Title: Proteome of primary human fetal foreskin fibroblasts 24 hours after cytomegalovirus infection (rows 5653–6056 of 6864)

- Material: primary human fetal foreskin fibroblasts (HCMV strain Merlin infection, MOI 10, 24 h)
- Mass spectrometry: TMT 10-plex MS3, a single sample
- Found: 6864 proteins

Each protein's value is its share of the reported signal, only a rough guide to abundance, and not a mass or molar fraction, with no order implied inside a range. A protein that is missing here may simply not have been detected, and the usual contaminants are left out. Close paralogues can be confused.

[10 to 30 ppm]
gene	accession	organism
A8MVJ9	A8MVJ9	Homo sapiens
AARSD1	Q9BTE6	Homo sapiens
ACOT11	Q8WXI4	Homo sapiens
ACSL6	Q9UKU0	Homo sapiens
ACTR6	Q9GZN1	Homo sapiens
ACYP2	P14621	Homo sapiens
ADAM15	Q13444	Homo sapiens
ADAMTS12	P58397	Homo sapiens
ADCY9	O60503	Homo sapiens
AFG1L	Q8WV93	Homo sapiens
AMOT	Q4VCS5	Homo sapiens
ANAPC5	Q9UJX4	Homo sapiens
ANKIB1	Q9P2G1	Homo sapiens
ANKRD40	Q6AI12	Homo sapiens
ANKRD50	Q9ULJ7	Homo sapiens
ARHGAP24	Q8N264	Homo sapiens
ARHGEF6	Q15052	Homo sapiens
ARL15	Q9NXU5	Homo sapiens
ARL8A	Q96BM9	Homo sapiens
ARSK	Q6UWY0	Homo sapiens
ASXL2	Q76L83	Homo sapiens
ATG101	Q9BSB4	Homo sapiens
ATOX1	O00244	Homo sapiens
ATRIP	Q8WXE1	Homo sapiens
ATXN1	P54253	Homo sapiens
BACC1	Q8IXM2	Homo sapiens
BAK1	Q16611	Homo sapiens
BID	P55957	Homo sapiens
BLOC1S2	Q6QNY1	Homo sapiens
BLOC1S5	Q8TDH9	Homo sapiens
BMAL1	O00327	Homo sapiens
BMPR1A	P36894	Homo sapiens
BMPR2	Q13873	Homo sapiens
BNIP2	Q12982	Homo sapiens
BORCS5	Q969J3	Homo sapiens
BORCS7	Q96B45	Homo sapiens
BPGM	P07738	Homo sapiens
BRAP	Q7Z569	Homo sapiens
BRK1	Q8WUW1	Homo sapiens
BRPF3	Q9ULD4	Homo sapiens
C11orf54	Q9H0W9	Homo sapiens
C15orf39	Q6ZRI6	Homo sapiens
C19orf25	Q9UFG5	Homo sapiens
C1orf50	Q9BV19	Homo sapiens
C3orf33	Q6P1S2	Homo sapiens
CAMK2G	Q13555	Homo sapiens
CAMSAP2	Q08AD1	Homo sapiens
CASP8AP2	Q9UKL3	Homo sapiens
CCND1	P24385	Homo sapiens
CCNYL1	Q8N7R7	Homo sapiens
CD320	Q9NPF0	Homo sapiens
CDCA7L	Q96GN5	Homo sapiens
CDCA8	Q53HL2	Homo sapiens
CDK17	Q00537	Homo sapiens
CDKN1A	P38936	Homo sapiens
CDKN1B	P46527	Homo sapiens
CDKN2A	P42771	Homo sapiens
CDR2L	Q86X02	Homo sapiens
CENPE	Q02224	Homo sapiens
CEP128	Q6ZU80	Homo sapiens
CEP170B	Q9Y4F5	Homo sapiens
CHFR	Q96EP1	Homo sapiens
CHMP4C	Q96CF2	Homo sapiens
CHMP7	Q8WUX9	Homo sapiens
CHST12	Q9NRB3	Homo sapiens
CHST14	Q8NCH0	Homo sapiens
CLCN5	P51795	Homo sapiens
CLIC6	Q96NY7	Homo sapiens
CMC1	Q7Z7K0	Homo sapiens
CMC2	Q9NRP2	Homo sapiens
CNOT6	Q9ULM6	Homo sapiens
COA4	Q9NYJ1	Homo sapiens
COA5	Q86WW8	Homo sapiens
COL5A3	P25940	Homo sapiens
COMMD1	Q8N668	Homo sapiens
COX16	Q9P0S2	Homo sapiens
COX6A1	P12074	Homo sapiens
COX7A2	P14406	Homo sapiens
CPM	P14384	Homo sapiens
CRBN	Q96SW2	Homo sapiens
CRIP2	P52943	Homo sapiens
CRLF1	O75462	Homo sapiens
CRYBG3	Q68DQ2	Homo sapiens
CSNK1E	P49674	Homo sapiens
CST3	P01034	Homo sapiens
CYP2S1	Q96SQ9	Homo sapiens
DAB2IP	Q5VWQ8	Homo sapiens
DCAF16	Q9NXF7	Homo sapiens
DCP2	Q8IU60	Homo sapiens
DCTPP1	Q9H773	Homo sapiens
DCUN1D5	Q9BTE7	Homo sapiens
DDHD1	Q8NEL9	Homo sapiens
DDX19A	Q9NUU7	Homo sapiens
DENND4A	Q7Z401	Homo sapiens
DESI1	Q6ICB0	Homo sapiens
DHFR	P00374	Homo sapiens
DHFR2	Q86XF0	Homo sapiens
DHRS3	O75911	Homo sapiens
DHRS4L1	P0CG22	Homo sapiens
DIP2A	Q14689	Homo sapiens
DIP2C	Q9Y2E4	Homo sapiens
DMAC2	Q9NW81	Homo sapiens
DNAH5	Q8TE73	Homo sapiens
DOHH	Q9BU89	Homo sapiens
DPAGT1	Q9H3H5	Homo sapiens
DPH2	Q9BQC3	Homo sapiens
DPP8	Q6V1X1	Homo sapiens
DPYSL4	O14531	Homo sapiens
DSCC1	Q9BVC3	Homo sapiens
DVL2	O14641	Homo sapiens
DYNLT1	P63172	Homo sapiens
DYRK1A	Q13627	Homo sapiens
EAF1	Q96JC9	Homo sapiens
EFR3B	Q9Y2G0	Homo sapiens
EHMT2	Q96KQ7	Homo sapiens
EIF1AD	Q8N9N8	Homo sapiens
ELF2	Q15723	Homo sapiens
ELOVL1	Q9BW60	Homo sapiens
EML2	O95834	Homo sapiens
EML3	Q32P44	Homo sapiens
EPB41L3	Q9Y2J2	Homo sapiens
EPB41L5	Q9HCM4	Homo sapiens
EPHA4	P54764	Homo sapiens
EPHB4	P54760	Homo sapiens
F10	P00742	Homo sapiens
F3	P13726	Homo sapiens
FADS3	Q9Y5Q0	Homo sapiens
FAM168A	Q92567	Homo sapiens
FAM219A	Q8IW50	Homo sapiens
FAM219B	Q5XKK7	Homo sapiens
FAM222B	Q8WU58	Homo sapiens
FAM234B	A2RU67	Homo sapiens
FANCD2	Q9BXW9	Homo sapiens
FBXL2	Q9UKC9	Homo sapiens
FBXO45	P0C2W1	Homo sapiens
FCHSD1	Q86WN1	Homo sapiens
FN3KRP	Q9HA64	Homo sapiens
FNIP1	Q8TF40	Homo sapiens
FOXC1	Q12948	Homo sapiens
GALC	P54803	Homo sapiens
GALM	Q96C23	Homo sapiens
GAN	Q9H2C0	Homo sapiens
GANC	Q8TET4	Homo sapiens
GBP3	Q9H0R5	Homo sapiens
GDAP1	Q8TB36	Homo sapiens
GGA2	Q9UJY4	Homo sapiens
GGCT	O75223	Homo sapiens
GGT5	P36269	Homo sapiens
GID4	Q8IVV7	Homo sapiens
GINM1	Q9NU53	Homo sapiens
GINS2	Q9Y248	Homo sapiens
GLTP	Q9NZD2	Homo sapiens
GMNN	O75496	Homo sapiens
GMPR	P36959	Homo sapiens
GNAI1	P63096	Homo sapiens
GNPTAB	Q3T906	Homo sapiens
GPR180	Q86V85	Homo sapiens
GSDMD	P57764	Homo sapiens
GSDME	O60443	Homo sapiens
GSTT1	P30711	Homo sapiens
GSTT2	P0CG29	Homo sapiens
GSTZ1	O43708	Homo sapiens
GUK1	Q16774	Homo sapiens
HAX1	O00165	Homo sapiens
HCFC2	Q9Y5Z7	Homo sapiens
HCK	P08631	Homo sapiens
HECA	Q9UBI9	Homo sapiens
HGH1	Q9BTY7	Homo sapiens
HIKESHI	Q53FT3	Homo sapiens
HLTF	Q14527	Homo sapiens
HSD17B7	P56937	Homo sapiens
HSPBAP1	Q96EW2	Homo sapiens
HYCC1	Q9BYI3	Homo sapiens
INO80C	Q6PI98	Homo sapiens
INPP4B	O15327	Homo sapiens
IREB2	P48200	Homo sapiens
ISCA2	Q86U28	Homo sapiens
ISOC2	Q96AB3	Homo sapiens
KCTD13	Q8WZ19	Homo sapiens
KIAA1191	Q96A73	Homo sapiens
KLC4	Q9NSK0	Homo sapiens
KNL1	Q8NG31	Homo sapiens
L3MBTL2	Q969R5	Homo sapiens
LARP1B	Q659C4	Homo sapiens
LIN9	Q5TKA1	Homo sapiens
LLGL2	Q6P1M3	Homo sapiens
LOXL3	P58215	Homo sapiens
LOXL4	Q96JB6	Homo sapiens
LPGAT1	Q92604	Homo sapiens
LTBP2	Q14767	Homo sapiens
LZTS1	Q9Y250	Homo sapiens
MAGI2	Q86UL8	Homo sapiens
MALT1	Q9UDY8	Homo sapiens
MAN2A2	P49641	Homo sapiens
MARS2	Q96GW9	Homo sapiens
MBOAT2	Q6ZWT7	Homo sapiens
MCFD2	Q8NI22	Homo sapiens
MCTP2	Q6DN12	Homo sapiens
MED21	Q13503	Homo sapiens
MGA	Q8IWI9	Homo sapiens
MIER3	Q7Z3K6	Homo sapiens
MIGA1	Q8NAN2	Homo sapiens
MLF2	Q15773	Homo sapiens
MLLT3	P42568	Homo sapiens
MOB2	Q70IA6	Homo sapiens
MPI	P34949	Homo sapiens
MRI1	Q9BV20	Homo sapiens
MRPS18B	Q9Y676	Homo sapiens
MRPS21	P82921	Homo sapiens
MSL1	Q68DK7	Homo sapiens
MTARC2	Q969Z3	Homo sapiens
MTMR10	Q9NXD2	Homo sapiens
MYO9A	B2RTY4	Homo sapiens
NAA20	P61599	Homo sapiens
NAF1	Q96HR8	Homo sapiens
NAPB	Q9H115	Homo sapiens
NAV2	Q8IVL1	Homo sapiens
NCKAP5L	Q9HCH0	Homo sapiens
NDEL1	Q9GZM8	Homo sapiens
NECTIN1	Q15223	Homo sapiens
NEK1	Q96PY6	Homo sapiens
NFATC4	Q14934	Homo sapiens
NFE2L1	Q14494	Homo sapiens
NFKBIL1	Q9UBC1	Homo sapiens
NHSL3	Q9P206	Homo sapiens
NKIRAS2	Q9NYR9	Homo sapiens
NME6	O75414	Homo sapiens
NOB1	Q9ULX3	Homo sapiens
NOL4L	Q96MY1	Homo sapiens
NOP10	Q9NPE3	Homo sapiens
NPTXR	O95502	Homo sapiens
NQO2	P16083	Homo sapiens
NUBP2	Q9Y5Y2	Homo sapiens
OLFM2	O95897	Homo sapiens
OLFML2A	Q68BL7	Homo sapiens
OSBPL6	Q9BZF3	Homo sapiens
OVCA2	Q8WZ82	Homo sapiens
OXSM	Q9NWU1	Homo sapiens
P4HA3	Q7Z4N8	Homo sapiens
PAGR1	Q9BTK6	Homo sapiens
PANX1	Q96RD7	Homo sapiens
PARD6B	Q9BYG5	Homo sapiens
PBLD	P30039	Homo sapiens
PCBD1	P61457	Homo sapiens
PCMTD1	Q96MG8	Homo sapiens
PDE8A	O60658	Homo sapiens
PEAR1	Q5VY43	Homo sapiens
PFDN4	Q9NQP4	Homo sapiens
PGAP4	Q9BRR3	Homo sapiens
PGAP6	Q9HCN3	Homo sapiens
PHAF1	Q9BSU1	Homo sapiens
PHPT1	Q9NRX4	Homo sapiens
PHYH	O14832	Homo sapiens
PIH1D1	Q9NWS0	Homo sapiens
PIK3CA	P42336	Homo sapiens
PIK3R1	P27986	Homo sapiens
PM20D2	Q8IYS1	Homo sapiens
PNPLA4	P41247	Homo sapiens
POC5	Q8NA72	Homo sapiens
POLG	P54098	Homo sapiens
POLR2F	P61218	Homo sapiens
POLR2I	P36954	Homo sapiens
PPP1CC	P36873	Homo sapiens
PPP1R11	O60927	Homo sapiens
PPP1R12B	O60237	Homo sapiens
PPP6R1	Q9UPN7	Homo sapiens
PPT2	Q9UMR5	Homo sapiens
PRKACA	P17612	Homo sapiens
PRMT3	O60678	Homo sapiens
PRPF40B	Q6NWY9	Homo sapiens
PRPSAP2	O60256	Homo sapiens
PSMG1	O95456	Homo sapiens
PTBP2	Q9UKA9	Homo sapiens
PTCD2	Q8WV60	Homo sapiens
RAB3A	P20336	Homo sapiens
RAB40C	Q96S21	Homo sapiens
RAB5IF	Q9BUV8	Homo sapiens
RABEPK	Q7Z6M1	Homo sapiens
RABGAP1L	Q5R372	Homo sapiens
RABGGTB	P53611	Homo sapiens
RAD9A	Q99638	Homo sapiens
RANBP10	Q6VN20	Homo sapiens
RAP2C	Q9Y3L5	Homo sapiens
RBMXL2	O75526	Homo sapiens
RBSN	Q9H1K0	Homo sapiens
RELL1	Q8IUW5	Homo sapiens
RFK	Q969G6	Homo sapiens
RFXANK	O14593	Homo sapiens
RGCC	Q9H4X1	Homo sapiens
RHBDF1	Q96CC6	Homo sapiens
RIMOC1	A6NDU8	Homo sapiens
RIOX1	Q9H6W3	Homo sapiens
RMC1	Q96DM3	Homo sapiens
RNF181	Q9P0P0	Homo sapiens
RNF25	Q96BH1	Homo sapiens
RPP25	Q9BUL9	Homo sapiens
RSRC1	Q96IZ7	Homo sapiens
RSRC2	Q7L4I2	Homo sapiens
RTL8C	A6ZKI3	Homo sapiens
RXRA	P19793	Homo sapiens
SARM1	Q6SZW1	Homo sapiens
SCAI	Q8N9R8	Homo sapiens
SETD7	Q8WTS6	Homo sapiens
SETMAR	Q53H47	Homo sapiens
SFMBT1	Q9UHJ3	Homo sapiens
SFMBT2	Q5VUG0	Homo sapiens
SHFL	Q9NUL5	Homo sapiens
SHOC2	Q9UQ13	Homo sapiens
SHROOM2	Q13796	Homo sapiens
SHROOM3	Q8TF72	Homo sapiens
SLC12A5	Q9H2X9	Homo sapiens
SLC15A4	Q8N697	Homo sapiens
SLC16A1	P53985	Homo sapiens
SLC1A5	Q15758	Homo sapiens
SLC25A25	Q6KCM7	Homo sapiens
SLC27A3	Q5K4L6	Homo sapiens
SLC2A14	Q8TDB8	Homo sapiens
SLC35F6	Q8N357	Homo sapiens
SLC39A6	Q13433	Homo sapiens
SMG5	Q9UPR3	Homo sapiens
SNCA	P37840	Homo sapiens
SNX11	Q9Y5W9	Homo sapiens
SNX7	Q9UNH6	Homo sapiens
SORBS1	Q9BX66	Homo sapiens
SP110	Q9HB58	Homo sapiens
SPAST	Q9UBP0	Homo sapiens
SPICE1	Q8N0Z3	Homo sapiens
SPPL2A	Q8TCT8	Homo sapiens
SPPL2B	Q8TCT7	Homo sapiens
SRGAP1	Q7Z6B7	Homo sapiens
SSBP3	Q9BWW4	Homo sapiens
SSH3	Q8TE77	Homo sapiens
STXBP4	Q6ZWJ1	Homo sapiens
SUGCT	Q9HAC7	Homo sapiens
SUV39H2	Q9H5I1	Homo sapiens
SYTL2	Q9HCH5	Homo sapiens
TACC3	Q9Y6A5	Homo sapiens
TAF10	Q12962	Homo sapiens
TAF12	Q16514	Homo sapiens
TARS3	A2RTX5	Homo sapiens
TBC1D2	Q9BYX2	Homo sapiens
TBC1D20	Q96BZ9	Homo sapiens
TBC1D22A	Q8WUA7	Homo sapiens
TBCC	Q15814	Homo sapiens
TBCEL	Q5QJ74	Homo sapiens
TBCK	Q8TEA7	Homo sapiens
TDRKH	Q9Y2W6	Homo sapiens
TEAD1	P28347	Homo sapiens
TEP1	Q99973	Homo sapiens
TFCP2	Q12800	Homo sapiens
TFE3	P19532	Homo sapiens
TFPI	P10646	Homo sapiens
TGS1	Q96RS0	Homo sapiens
TM7SF2	O76062	Homo sapiens
TMA7	Q9Y2S6	Homo sapiens
TMEM120B	A0PK00	Homo sapiens
TMEM168	Q9H0V1	Homo sapiens
TMEM38B	Q9NVV0	Homo sapiens
TMEM63B	Q5T3F8	Homo sapiens
TMT1A	Q9H8H3	Homo sapiens
TMUB2	Q71RG4	Homo sapiens
TMX4	Q9H1E5	Homo sapiens
TNS2	Q63HR2	Homo sapiens
TOMM22	Q9NS69	Homo sapiens
TOMM6	Q96B49	Homo sapiens
TRAM1	Q15629	Homo sapiens
TRAPPC4	Q9Y296	Homo sapiens
TRERF1	Q96PN7	Homo sapiens
TRIM16	O95361	Homo sapiens
TRIP10	Q15642	Homo sapiens
TRIP13	Q15645	Homo sapiens
TRPM4	Q8TD43	Homo sapiens
TSC2	P49815	Homo sapiens
TSEN15	Q8WW01	Homo sapiens
TSPAN6	O43657	Homo sapiens
TTC21B	Q7Z4L5	Homo sapiens
TUT1	Q9H6E5	Homo sapiens
TXN2	Q99757	Homo sapiens
TXNL4B	Q9NX01	Homo sapiens
UBAC2	Q8NBM4	Homo sapiens
UL15A	F5HAE6	Human cytomegalovirus
UL49	Q6SW82	Human cytomegalovirus
UL70	F5HG51	Human cytomegalovirus
UL96	F5H8R6	Human cytomegalovirus
US12	F5HE44	Human cytomegalovirus
USF1	P22415	Homo sapiens
VKORC1L1	Q8N0U8	Homo sapiens
VMA22	Q96NT0	Homo sapiens
WDFY2	Q96P53	Homo sapiens
WDR37	Q9Y2I8	Homo sapiens
WDR41	Q9HAD4	Homo sapiens
WDR45B	Q5MNZ6	Homo sapiens
WDR7	Q9Y4E6	Homo sapiens
WIPF2	Q8TF74	Homo sapiens
WNT5B	Q9H1J7	Homo sapiens
WWTR1	Q9GZV5	Homo sapiens
ZBTB10	Q96DT7	Homo sapiens
ZBTB21	Q9ULJ3	Homo sapiens
ZDHHC20	Q5W0Z9	Homo sapiens
ZDHHC3	Q9NYG2	Homo sapiens
ZFP36L1	Q07352	Homo sapiens
ZNF384	Q8TF68	Homo sapiens
ZNF593	O00488	Homo sapiens
ZNHIT3	Q15649	Homo sapiens